## Probable E3 ubiquitin-protein ligase HECTD4 (HECTD4) in Homo sapiens (entries 1 to 169 of 338)

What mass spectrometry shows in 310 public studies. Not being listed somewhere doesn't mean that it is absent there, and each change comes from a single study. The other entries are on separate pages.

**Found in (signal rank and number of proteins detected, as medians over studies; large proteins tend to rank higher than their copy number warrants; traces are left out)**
iPSC-derived neural cells	rank 250 of 8300 (1 study)
D283 Med cells	rank 290 of 9600 (1 study)
iPSC-derived neuronal cells	rank 290 of 7600 (1 study)
iPSC-derived dopaminergic neurons	rank 450 of 8800 (1 study)
thyroid	rank 240 of 1900 (1 study)
prefrontal cortex	rank 740 of 8500 (1 study)
lymph node	rank 440 of 2000 (1 study)
bone marrow reticulocytes	rank 490 of 1700 (1 study)
reticulocytes	rank 410 of 1200 (1 study)
thyroid gland	rank 830 of 4000 (1 study)
white matter	rank 750 of 2600 (3 studies, 160 to 910)
heart left ventricle	rank 1100 of 5500 (3 studies, 240 to 4700)
KBM-7 cells	rank 1400 of 7500 (1 study)
COR-L24 cells	rank 1500 of 8500 (1 study)
right atrial appendage	rank 1000 of 3900 (1 study)
RC-K8 cells	rank 1500 of 7800 (1 study)
red blood cells	rank 490 of 760 (1 study)
NB1 cells	rank 1600 of 8300 (2 studies, 1400 to 1800)
hippocampal graft (Homo sapiens with Mus musculus)	rank 1700 of 7600 (1 study)
cortical organoids	rank 1300 of 4900 (3 studies, 610 to 1300)
blastocyst	rank 1500 of 5800 (1 study)
induced neurons	rank 1500 of 5900 (5 studies, 920 to 2500)
sperm	rank 1200 of 3600 (4 studies, 1100 to 3700)
CA1 region of hippocampus	rank 1500 of 5300 (1 study)
brain organoids (Homo sapiens with Oropouche virus)	rank 1600 of 5200 (1 study)
medulloblastoma tumor	rank 2100 of 8300 (1 study)
premotor cortex	rank 1400 of 3700 (1 study)
blood	rank 1300 of 3400 (1 study)
SH-SY5Y cells	rank 2100 of 8400 (9 studies, middle half 1700 to 3400)
pluripotent stem cell-derived neurons	rank 1500 of 4100 (1 study)
iPSC-derived neurons	rank 1900 of 6900 (5 studies, 1300 to 4000)
Ewing sarcoma cells	rank 2000 of 7300 (1 study)
OCI-Ly1 cells	rank 2200 of 7900 (1 study)
iPSC-derived macrophages	rank 2300 of 9100 (1 study)
breast	rank 2100 of 7300 (1 study)
Caco-2 cells	rank 1900 of 6000 (2 studies, 1100 to 2700)
blood platelets	rank 1600 of 3700 (2 studies, 970 to 2100)
perirhinal cortex	rank 1800 of 4900 (1 study)
iPSC-derived retinal pigment epithelium	rank 2300 of 7600 (1 study)
imBMEP-A cells	rank 1500 of 3500 (1 study)
hippocampus	rank 1900 of 5000 (2 studies, 1500 to 2200)
MCF7 and T47D cells	rank 2300 of 7400 (1 study)
NCI-H929 cells	rank 2500 of 8500 (1 study)
medulloblastoma	rank 2400 of 7700 (2 studies, 2000 to 2800)
entorhinal cortex	rank 1900 of 4800 (1 study)
cartilage chondrocytes	rank 1600 of 3100 (1 study)
JJN-3 cells	rank 2600 of 8400 (1 study)
TT cells	rank 2500 of 8100 (1 study)
BT-474 cells	rank 2300 of 6100 (3 studies, 2000 to 2500)
iPSC-derived cortical neurons	rank 2200 of 5500 (2 studies, 460 to 3900)
KCNR cells	rank 2800 of 8700 (1 study)
proximal tubular epithelial cells	rank 2400 of 6400 (1 study)
NALM-6 cells	rank 2800 of 8100 (1 study)
colorectal cancer organoids	rank 2500 of 6400 (1 study)
SK-MEL-28 cells	rank 3300 of 11000 (1 study)
MM.1S cells	rank 2600 of 6800 (2 studies, 1100 to 4200)
cerebral cortex	rank 2400 of 5500 (5 studies, 870 to 2600)
SK-BR-3 cells	rank 2200 of 4400 (2 studies, 1600 to 2700)
kidney tubular epithelial cells	rank 3100 of 9200 (1 study)
skin-derived mast cells	rank 2100 of 4100 (1 study)
HT-29 cells	rank 3200 of 9400 (2 studies, 2900 to 3500)
THP-1 macrophages	rank 2800 of 7100 (1 study)
MAST109 cells	rank 3100 of 8700 (1 study)
NCI-H660 cells	rank 3200 of 9500 (1 study)
midbrain organoids	rank 2700 of 6300 (1 study)
MKL-1 cells (Homo sapiens with Merkel cell polyomavirus)	rank 2100 of 3900 (1 study)
Merkel cell carcinoma xenograft tumor (Homo sapiens with Mus musculus)	rank 3500 of 11000 (1 study)
cerebellum	rank 2100 of 3700 (4 studies, 1800 to 2600)
Jurkat cells	rank 2900 of 7100 (4 studies, 960 to 4200)
pancreas	rank 2600 of 5500 (2 studies, 2100 to 3100)
THP-1 macrophages (Homo sapiens with Vaccinia virus)	rank 3000 of 7200 (1 study)
ARPE-19 cells	rank 3200 of 8300 (1 study)
A375 cells	rank 3200 of 7900 (2 studies, 400 to 6000)
colon organoids	rank 2100 of 3300 (1 study)
differentiated neurons	rank 2000 of 3200 (1 study)
glioblastoma tumor	rank 2000 of 3100 (1 study)
prostate tumor orthograft (Homo sapiens with Mus musculus)	rank 2000 of 3100 (1 study)
cervical squamous cell carcinoma cells	rank 2900 of 6300 (1 study)
cerebral organoids	rank 3000 of 6800 (5 studies, 2000 to 4400)
retinal pigment epithelium	rank 3100 of 7100 (1 study)
brain	rank 2900 of 5700 (2 studies, 1700 to 4000)
HaCaT cells	rank 3600 of 9000 (2 studies, 2900 to 4300)
neuroepithelial stem cells	rank 2200 of 3200 (1 study)
SUM159PT cells	rank 2900 of 5600 (1 study)
platelets	rank 2300 of 3500 (3 studies, 490 to 2400)
foreskin fibroblasts	rank 3600 of 9000 (1 study)
pelvis bone marrow	rank 2900 of 5500 (1 study)
Mast97 cells	rank 3600 of 8700 (1 study)
UPMD2 cells	rank 2200 of 3200 (1 study)
valve interstitial cells	rank 3400 of 7600 (1 study)
MCF10A cells	rank 2900 of 5600 (3 studies, 1300 to 3200)
T47D cells	rank 3100 of 6200 (2 studies, 2500 to 3800)
SaOS-2 cells	rank 3300 of 7000 (1 study)
Hs 578T cells	rank 2900 of 5500 (1 study)
HEK293 cells	rank 3500 of 7700 (15 studies, middle half 3000 to 4200)
lentoid bodies	rank 3800 of 8700 (1 study)
embryonic stem cells	rank 3900 of 9300 (2 studies, 3700 to 4100)
prostate cancer organoids	rank 3400 of 7100 (1 study)
HepG2 cells	rank 3600 of 8000 (4 studies, 2000 to 4500)
organotypic epidermis	rank 3300 of 6700 (1 study)
HFFF-TERT fibroblasts (Homo sapiens with Human betaherpesvirus 5)	rank 3600 of 7800 (1 study)
pancreatic cancer cells	rank 3400 of 7000 (2 studies, 1900 to 4900)
MDA-MB-231-LM2 cells	rank 3100 of 5600 (1 study)
MDA-MB-231 cells	rank 3400 of 6700 (8 studies, middle half 2800 to 3900)
WaGa cells (Homo sapiens with Merkel cell polyomavirus)	rank 2700 of 4200 (1 study)
TEX cells	rank 3500 of 6800 (1 study)
HEK293T cells	rank 3600 of 7100 (13 studies, middle half 2600 to 4900)
skeletal muscle	rank 3000 of 4900 (2 studies, 2700 to 3400)
vertebra bone marrow	rank 3200 of 5400 (1 study)
iPSC-derived astrocytes	rank 3600 of 6800 (2 studies, 2400 to 4800)
A549 cells	rank 3900 of 8200 (5 studies, 1500 to 5200)
temporal cortex	rank 3000 of 4800 (2 studies, 2900 to 3100)
peripheral blood mononuclear cells	rank 3500 of 6300 (1 study)
AML cells	rank 3400 of 6000 (1 study)
K562 cells	rank 3700 of 7200 (8 studies, middle half 3400 to 3900)
pancreatic neuroendocrine neoplasm	rank 3700 of 7000 (1 study)
testis	rank 3300 of 5700 (1 study)
HFFF2 cells (Homo sapiens with Human betaherpesvirus 5)	rank 3600 of 6800 (1 study)
frontal cortex	rank 3200 of 5100 (2 studies, 1700 to 4600)
HUVEC	rank 4200 of 8900 (2 studies, 2800 to 5600)
HCCLM3 cells	rank 3400 of 5800 (1 study)
A549 cells (Homo sapiens with Influenza A virus)	rank 4200 of 8800 (2 studies, 3500 to 4800)
renal proximal tubular epithelial cells (Homo sapiens with BK polyomavirus)	rank 3600 of 6400 (1 study)
mesenchymal stem cells	rank 3800 of 6900 (2 studies, 2300 to 5200)
iPSC-derived astrocytes (Homo sapiens with JC polyomavirus)	rank 4000 of 7600 (1 study)
cardiac organoids	rank 3700 of 6600 (1 study)
RCC4 cells	rank 3600 of 6300 (1 study)
substantia nigra	rank 3200 of 5000 (2 studies, 3000 to 3400)
jejunal enterocytes	rank 3600 of 6200 (1 study)
LS180 cells	rank 4800 of 11000 (1 study)
low-grade serous ovarian carcinoma cell lines	rank 3400 of 5500 (1 study)
T-ALL cells	rank 4000 of 7500 (1 study)
U2OS cells	rank 4500 of 9300 (2 studies, 3300 to 5700)
dentate gyrus	rank 3200 of 4900 (1 study)
Ewing sarcoma xenograft tumors (Homo sapiens with Mus musculus)	rank 3500 of 5600 (1 study)
EBC-1 cells	rank 3900 of 7100 (1 study)
pancreatic islets	rank 3900 of 6900 (1 study)
iPSC-derived midbrain progenitor cells	rank 3900 of 6700 (1 study)
Ramos cells	rank 3900 of 6600 (1 study)
GAMG cells	rank 4000 of 7000 (2 studies, 3900 to 4100)
breast tumor	rank 3400 of 5000 (2 studies, 2100 to 4600)
lung	rank 4500 of 8800 (1 study)
LP-1 cells	rank 4300 of 8100 (1 study)
MCF-7 cells	rank 4200 of 7300 (9 studies, middle half 2300 to 5000)
1321N1 cells	rank 5100 of 11000 (1 study)
HFFF2 cells	rank 4000 of 6700 (1 study)
enteroids	rank 3900 of 6300 (1 study)
iPSC-derived midbrain dopaminergic neurons	rank 4000 of 6800 (2 studies, 4000 to 4100)
U937 cells	rank 4200 of 7300 (1 study)
PANC-1 cells	rank 4200 of 7200 (2 studies, 3200 to 5200)
neurons	rank 3700 of 5800 (1 study)
MEL202 R625G-DEG cells	rank 4400 of 7900 (1 study)
PC-3 cells	rank 4500 of 8300 (2 studies, 3500 to 5500)
HL-60 cells	rank 3800 of 5700 (1 study)
Panc 10.05 cells	rank 3700 of 5500 (1 study)
jejunal mucosa	rank 4000 of 6400 (1 study)
OPM-2 cells	rank 4600 of 8100 (1 study)
HEK293T cells (Homo sapiens with Severe acute respiratory syndrome coronavirus 2)	rank 3700 of 5200 (1 study)
MIA PaCa-2 cells	rank 4300 of 7000 (3 studies, 3000 to 5300)
HEK293 Flp-In cells	rank 4700 of 8400 (1 study)
peripheral blood AML blasts	rank 3800 of 5500 (1 study)
double-positive cells	rank 3900 of 5800 (1 study)
U-87 MG cells	rank 4400 of 7400 (1 study)
urothelial cells	rank 4500 of 7500 (1 study)
Flp-In T-REx 293 cells	rank 4700 of 8300 (1 study)
LNCaP cells	rank 4200 of 6700 (3 studies, 2500 to 4900)
Ishikawa cells	rank 4300 of 6800 (1 study)
KG-1a cells	rank 4000 of 6000 (1 study)
HAP1 cells	rank 4600 of 8100 (4 studies, 4000 to 5600)